RPS6KA4, Ribosomal protein S6 kinase alpha-4, Homo sapiens (entries 1 to 231 of 462)

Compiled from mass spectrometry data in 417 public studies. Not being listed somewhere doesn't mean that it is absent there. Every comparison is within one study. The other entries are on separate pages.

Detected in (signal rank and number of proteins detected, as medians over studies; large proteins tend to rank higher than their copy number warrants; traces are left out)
- gingival fibroblasts (Homo sapiens with Human alphaherpesvirus 1): rank 790 of 5200 (1 study)
- SCaBER cells: rank 820 of 5400 (1 study)
- cholangiocytes: rank 1000 of 7500 (1 study)
- KM12 cells: rank 1400 of 6700 (1 study)
- trophectoderm-like cells: rank 1600 of 8600 (1 study)
- VCaP cells: rank 1300 of 6300 (2 studies, 1200 to 1500)
- NCI-H1568 cells: rank 1600 of 7200 (1 study)
- PSN1 cells: rank 1800 of 8900 (1 study)
- T2 cells: rank 1300 of 4700 (1 study)
- 1321N1 cells: rank 2000 of 11000 (1 study)
- prostate tumor orthograft (Homo sapiens with Mus musculus): rank 1200 of 3100 (1 study)
- 1BR3-hTERT cells: rank 2000 of 7400 (1 study)
- HPAC cells: rank 1800 of 6100 (1 study)
- LS1034 cells: rank 2100 of 7900 (1 study)
- LX-2 cells: rank 2000 of 7300 (2 studies)
- colorectal cancer organoids: rank 1900 of 6200 (1 study)
- SU.86.86 cells: rank 2100 of 7900 (1 study)
- Ewing sarcoma cells: rank 2100 of 7300 (1 study)
- HaCaT cells: rank 2100 of 7100 (4 studies, 1900 to 2700)
- bone marrow mesenchymal stem cells: rank 1800 of 5500 (2 studies, 720 to 3000)
- foreskin fibroblasts: rank 2100 of 7200 (1 study)
- HaCaT cells (Homo sapiens with Human alphaherpesvirus 1): rank 1900 of 5800 (1 study)
- GP2d cells: rank 2000 of 6200 (1 study)
- LS180 cells: rank 2700 of 11000 (1 study)
- iPSC-derived microglia: rank 2100 of 6700 (2 studies, 1500 to 2700)
- ACH-3P cells: rank 1300 of 2600 (1 study)
- iPSC-derived astrocytes: rank 2200 of 6900 (2 studies, 730 to 3600)
- EGI-1 cells: rank 2000 of 5800 (1 study)
- HPAF-II cells: rank 1900 of 4900 (1 study)
- ARPE-19 cells: rank 2200 of 6600 (2 studies, 600 to 3800)
- Panc 10.05 cells: rank 2000 of 5500 (1 study)
- ME-1 cells: rank 2100 of 5800 (1 study)
- MV4-11 cells: rank 2200 of 6700 (5 studies, 1700 to 3000)
- OECM-1 cells: rank 2200 of 6700 (1 study)
- pleura: rank 2100 of 5500 (1 study)
- MCF7 and T47D cells: rank 2400 of 7400 (1 study)
- epithelial cells: rank 1500 of 2900 (1 study)
- MIA PaCa-2 cells: rank 2200 of 6100 (6 studies, 1400 to 3400)
- trophoblast stem cells: rank 2100 of 5200 (2 studies, 1700 to 2500)
- EA.hy926 cells: rank 2600 of 7900 (2 studies, 2200 to 2900)
- RPE1 cells: rank 2100 of 5100 (2 studies, 1900 to 2300)
- T24 cells: rank 2600 of 7700 (2 studies, 1500 to 3600)
- SW1990 cells: rank 2500 of 7000 (1 study)
- AsPC-1 cells: rank 2200 of 5300 (2 studies, 2100 to 2200)
- OE33 cells: rank 2000 of 4600 (2 studies, 1600 to 2400)
- TEX cells: rank 2500 of 6800 (1 study)
- breast tumor: rank 2300 of 5800 (2 studies, 1600 to 2900)
- SiHa cells (Homo sapiens with Human papillomavirus type 16): rank 1900 of 3900 (1 study)
- H441 cells: rank 2600 of 7700 (2 studies, 2200 to 3100)
- TIG-3 cells: rank 2500 of 6700 (1 study)
- cerebellum: rank 1900 of 3900 (1 study)
- pancreas: rank 2200 of 5400 (2 studies, 1500 to 3000)
- CD34+ hematopoietic stem/progenitor cells: rank 2600 of 7000 (1 study)
- SCC61 cells: rank 1800 of 3300 (1 study)
- SQ20B cells: rank 1800 of 3200 (1 study)
- LM2 cells: rank 2800 of 7400 (1 study)
- HUVEC-CS cells: rank 2500 of 5900 (1 study)
- epidermis: rank 1700 of 2600 (1 study)
- BT-474 cells: rank 3000 of 8000 (2 studies, 2700 to 3200)
- pancreatic cancer cells: rank 2800 of 7000 (2 studies, 2700 to 2900)
- KG-1a cells: rank 2600 of 6000 (1 study)
- HL-60 cells: rank 2500 of 5600 (2 studies, 1500 to 3500)
- Huh7 cells: rank 3300 of 9800 (3 studies, 940 to 3500)
- leukemic stem/progenitor cells: rank 3000 of 7800 (1 study)
- GAMG cells: rank 2800 of 7000 (2 studies, 2200 to 3400)
- SNU-C5 cells (Homo sapiens with Escherichia coli): rank 3200 of 9100 (1 study)
- osteosarcoma cells: rank 2800 of 7100 (1 study)
- placenta barrier model: rank 2900 of 7000 (1 study)
- bone marrow stromal stem cells: rank 2100 of 3700 (1 study)
- Caco-2 cells (Homo sapiens with Severe acute respiratory syndrome coronavirus 2): rank 2700 of 6100 (2 studies, 2100 to 3200)
- BxPC-3 cells: rank 2000 of 3400 (2 studies)
- peripheral blood mononuclear cells: rank 2700 of 6300 (3 studies, 1400 to 3800)
- MDA-MB-231 cells: rank 2600 of 5900 (19 studies, middle half 1900 to 3300)
- RPTEC/TERT1 cells: rank 2200 of 4000 (1 study)
- SNU-C5 cells: rank 3100 of 8000 (1 study)
- EBC-1 cells: rank 3000 of 7100 (1 study)
- SCC13 cells: rank 2300 of 4400 (1 study)
- PC-3 cells: rank 2900 of 7000 (4 studies, 2400 to 4500)
- intermediate monocytes: rank 2300 of 4100 (1 study)
- AGS cells: rank 2600 of 5300 (3 studies, 2300 to 4000)
- Capan-2 cells: rank 2500 of 4900 (1 study)
- HT-29 cells: rank 3300 of 8300 (4 studies, 1000 to 3600)
- Panc-1 cells: rank 3200 of 7800 (3 studies, 1900 to 6000)
- SCC-25 cells: rank 2100 of 3300 (1 study)
- glioblastoma cells: rank 3400 of 8700 (2 studies, 3300 to 3500)
- cultured breast cell line: rank 3100 of 6900 (1 study)
- low-grade serous ovarian cancer cells: rank 2100 of 3400 (1 study)
- skin: rank 2500 of 4700 (3 studies, 1600 to 3300)
- SUM159PT cells: rank 3000 of 6400 (3 studies, 2300 to 3500)
- AML cells: rank 2700 of 5400 (2 studies, 2600 to 2900)
- DLD-1 cells: rank 3300 of 7800 (4 studies, 1900 to 5000)
- esophagus: rank 2900 of 5900 (2 studies, 2100 to 3700)
- monocytes: rank 2200 of 3400 (2 studies, 2000 to 2300)
- A549-ACE2 cells: rank 3000 of 6300 (1 study)
- luminal progenitor cells: rank 2900 of 5800 (1 study)
- keratinocytes: rank 2500 of 4300 (3 studies, 2100 to 2800)
- osteoblasts: rank 3200 of 7100 (1 study)
- MDA-MB-468 cells: rank 3500 of 8800 (2 studies, 3000 to 4000)
- THP-1 cells: rank 2900 of 5900 (5 studies, 2300 to 3500)
- KYSE-270 cells: rank 3400 of 8300 (1 study)
- RKO cells: rank 3200 of 7100 (4 studies, 1900 to 4100)
- Merkel cell carcinoma xenograft tumor (Homo sapiens with Mus musculus): rank 3900 of 11000 (1 study)
- BJ-5ta cells: rank 3100 of 6400 (1 study)
- OCI-AML5 cells: rank 3000 of 5900 (1 study)
- JJN-3 cells: rank 3600 of 8400 (1 study)
- vertebra bone marrow: rank 2900 of 5400 (1 study)
- A431 cells: rank 3500 of 7900 (3 studies, 2600 to 3600)
- thoracic aorta: rank 3200 of 6800 (1 study)
- U-87 MG cells: rank 3500 of 7900 (2 studies, 3400 to 3500)
- hTERT RPE-1 cells: rank 3400 of 7800 (2 studies, 2000 to 4900)
- lung: rank 3900 of 9800 (2 studies, 3300 to 4400)
- giant cell tumor of bone cells: rank 3300 of 7000 (1 study)
- A549-ACE2 cells (Homo sapiens with Severe acute respiratory syndrome coronavirus 2): rank 3100 of 6300 (1 study)
- umbilical vein endothelial cells: rank 3100 of 6200 (2 studies, 2900 to 3200)
- colorectal adenoma: rank 2800 of 5200 (2 studies, 2600 to 3100)
- stratum corneum: rank 2400 of 3500 (1 study)
- KG-1 cells: rank 3100 of 6000 (1 study)
- cancer cell lines: rank 3200 of 6600 (1 study)
- peripheral blood leukocytes: rank 2600 of 4100 (1 study)
- Caco-2 cells: rank 3100 of 6000 (4 studies, 630 to 3900)
- HCT-15 cells: rank 2900 of 5400 (1 study)
- TT cells: rank 3600 of 8100 (1 study)
- Kasumi-1 cells: rank 2700 of 4500 (3 studies, 2400 to 2800)
- colon organoids: rank 3000 of 5400 (2 studies, 1800 to 4100)
- MCF10A cells: rank 3500 of 7400 (3 studies, 3500 to 4100)
- OCI-AML3 cells: rank 2900 of 5200 (2 studies, 2700 to 3200)
- lung adenocarcinoma cells: rank 3400 of 7100 (2 studies, 2200 to 4600)
- Hs 578T cells: rank 3100 of 5600 (2 studies, 2300 to 3800)
- peripheral blood leukemia cells: rank 3100 of 5600 (3 studies, 2900 to 3400)
- H1299 cells: rank 3500 of 7500 (2 studies, 3100 to 4000)
- SW1463 cells: rank 3800 of 8600 (1 study)
- mobilized peripheral blood CD34+ cells: rank 3700 of 8300 (1 study)
- midbrain organoids: rank 3300 of 6300 (1 study)
- peripheral blood AML blasts: rank 3100 of 5500 (1 study)
- transplanted colon organoids: rank 3400 of 6700 (1 study)
- NCI-H1975 cells: rank 3700 of 7900 (1 study)
- SW480 cells: rank 3600 of 7700 (4 studies, 3400 to 4200)
- cervical squamous cell carcinoma cells: rank 3300 of 6300 (1 study)
- Calu-3 cells (Homo sapiens with Severe acute respiratory syndrome coronavirus 2): rank 3600 of 7400 (3 studies, 3200 to 4800)
- tumor pericytes: rank 3100 of 5600 (1 study)
- U937 cells: rank 3500 of 6800 (2 studies, 2700 to 4200)
- skeletal muscle: rank 3000 of 5100 (1 study)
- prefrontal cortex: rank 3900 of 8500 (1 study)
- AML blasts: rank 3200 of 5800 (2 studies, 2700 to 3700)
- HPNE cells: rank 3000 of 4900 (1 study)
- K029A cells: rank 3400 of 6600 (1 study)
- HCT116 cells: rank 3500 of 6700 (15 studies, middle half 3000 to 3900)
- NCI-H929 cells: rank 3900 of 8500 (1 study)
- adrenal gland: rank 3500 of 6900 (2 studies, 3500 to 3600)
- MFM223 and MDA-MB-231 cells: rank 3600 of 6900 (1 study)
- KM12C cells: rank 3600 of 6800 (1 study)
- tonsil: rank 3100 of 5000 (1 study)
- oral squamous cell carcinoma: rank 2900 of 4600 (1 study)
- SNU-423 cells: rank 3600 of 6600 (1 study)
- brain microvascular endothelial cells: rank 3100 of 4900 (5 studies, 1600 to 3500)
- colorectal tumor: rank 4000 of 8000 (2 studies, 1500 to 6400)
- exocrine pancreas parenchyma: rank 3400 of 5900 (1 study)
- LNCaP AI cells: rank 3600 of 6700 (1 study)
- intracellular in epithelial cells (Pseudomonas aeruginosa with Homo sapiens): rank 2900 of 4200 (1 study)
- SKOV3-IP1 cells: rank 3500 of 6300 (1 study)
- DU145 cells: rank 3500 of 6200 (2 studies, 3100 to 3800)
- mesangial cells: rank 3700 of 6800 (1 study)
- NCI-H292 cells: rank 3400 of 6000 (1 study)
- HFFF2 cells: rank 3600 of 6700 (1 study)
- skin fibroblasts: rank 3400 of 5700 (3 studies, 2800 to 3700)
- SET-2 cells: rank 3500 of 5900 (1 study)
- LPS141 cells: rank 3700 of 6600 (1 study)
- head and neck squamous cell carcinoma tumor: rank 4300 of 9200 (1 study)
- exocrine pancreas: rank 3700 of 6700 (1 study)
- A549 cells (Homo sapiens with Simian adenovirus Y25 with Severe acute respiratory syndrome coronavirus 2): rank 3600 of 6400 (1 study)
- low-grade serous ovarian carcinoma cell lines: rank 3400 of 5500 (1 study)
- MM.1S cells: rank 4100 of 8300 (1 study)
- colon cancer cells: rank 3600 of 6100 (1 study)
- pancreatic islets: rank 3800 of 6900 (1 study)
- memory T cells: rank 3400 of 5500 (1 study)
- iPSC-derived macrophages: rank 3300 of 5300 (1 study)
- renal proximal tubular epithelial cells (Homo sapiens with BK polyomavirus): rank 4000 of 7500 (1 study)
- HFFF-TERT fibroblasts (Homo sapiens with human cytomegalovirus): rank 3500 of 5800 (1 study)
- naive T cells: rank 3400 of 5400 (1 study)
- HMC3 cells: rank 4100 of 8100 (2 studies, 3700 to 4600)
- UM-UC-3 cells: rank 3300 of 5200 (1 study)
- SK-OV-3 cells: rank 3200 of 4900 (2 studies, 3200 to 3300)
- liver sinusoidal endothelial cells: rank 3800 of 6800 (1 study)
- skin organoid epidermis: rank 3900 of 7100 (1 study)
- MOLM-13 cells: rank 3500 of 5800 (3 studies, 1900 to 3700)
- N/TERT keratinocytes: rank 3200 of 4700 (1 study)
- 22Rv1 cells: rank 3600 of 6000 (3 studies, 3100 to 3800)
- MCF-7 cells: rank 4000 of 7400 (13 studies, middle half 3200 to 5000)
- lung microvascular endothelial cells: rank 3200 of 4600 (1 study)
- NALM-6 cells: rank 4200 of 8100 (1 study)
- pericytes: rank 3800 of 6500 (1 study)
- kidney endothelial cells: rank 4400 of 8500 (1 study)
- NB1 cells: rank 4300 of 8300 (2 studies, 4200 to 4500)
- gastric cancer cell lines: rank 4100 of 7500 (1 study)
- SEM cells: rank 4300 of 8100 (1 study)
- RS4;11 cells: rank 3600 of 5800 (1 study)
- brain endothelial cells: rank 4400 of 8500 (1 study)
- pancreatic stroma: rank 3500 of 5300 (1 study)
- CD4+CCR6- T cells: rank 3400 of 5000 (1 study)
- IGROV1 cells: rank 3400 of 5200 (1 study)
- lung endothelial cells: rank 4400 of 8500 (1 study)
- mesenchymal stem cells: rank 4100 of 7200 (2 studies, 3800 to 4300)
- enteroids: rank 3800 of 6300 (1 study)
- kidney tubular epithelial cells: rank 4700 of 9200 (1 study)
- liver: rank 3800 of 5900 (2 studies, 2100 to 5400)
- HUVEC: rank 4200 of 7500 (4 studies, 3800 to 5300)
- embryonic stem cells: rank 4600 of 9000 (1 study)
- A549 cells (Homo sapiens with Influenza A virus): rank 4500 of 8600 (1 study)
- pericytes (Homo sapiens with Severe acute respiratory syndrome coronavirus 2): rank 4000 of 6500 (1 study)
- U2OS cells: rank 4400 of 8000 (5 studies, 2900 to 5300)
- NCI-H660 cells: rank 4800 of 9500 (1 study)
- urothelial cells (Homo sapiens with BK polyomavirus): rank 4300 of 7500 (1 study)
- Calu-3 cells: rank 4300 of 7400 (2 studies, 3900 to 4700)
- organotypic epidermis: rank 4100 of 6700 (1 study)
- HFF-1 cells (Homo sapiens with Human betaherpesvirus 5): rank 3500 of 5100 (1 study)
- BLM cells: rank 4400 of 7700 (1 study)
- T47D cells: rank 3800 of 5900 (1 study)
- renal proximal tubular epithelial cells: rank 4300 of 7500 (1 study)
- patient-derived tumoroids: rank 4100 of 6600 (1 study)
- UT-7 cells: rank 3800 of 5900 (1 study)
- OCI-AML2 cells: rank 3900 of 6100 (1 study)
- COR-L24 cells: rank 4600 of 8500 (1 study)
- T-ALL cells: rank 4400 of 7500 (1 study)
- pericytes (Homo sapiens with Human immunodeficiency virus 1 with Severe acute respiratory syndrome coronavirus 2): rank 4100 of 6500 (1 study)
- embryoid bodies: rank 4300 of 7200 (1 study)
- bronchial epithelial cells: rank 3700 of 5500 (1 study)
- BT-549 cells: rank 4400 of 7500 (1 study)
- ML-2 cells: rank 3900 of 5800 (1 study)
- iPSC-derived myoblasts: rank 3800 of 5700 (1 study)
- RCC4 cells: rank 4000 of 6300 (1 study)
- PNT1A cells: rank 3700 of 5300 (1 study)